Vm32E – Vitelline membrane protein Vm32E, Drosophila melanogaster

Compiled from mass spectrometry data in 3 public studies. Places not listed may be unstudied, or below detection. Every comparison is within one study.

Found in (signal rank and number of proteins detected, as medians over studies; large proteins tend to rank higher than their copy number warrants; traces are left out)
* whole body — no. 860 of 3100 (1 study)

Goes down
* salm knockdown vs wild type [indirect flight muscles of adult Drosophila melanogaster]: 1.8× (n=2)

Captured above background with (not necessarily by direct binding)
* Cmb:GFP with GFP nanobody-TurboID vs flies without Cmb:GFP [streptavidin pull-downs from testes lysates of Drosophila expressing GFP nanobody-TurboID]: 2× (n=3)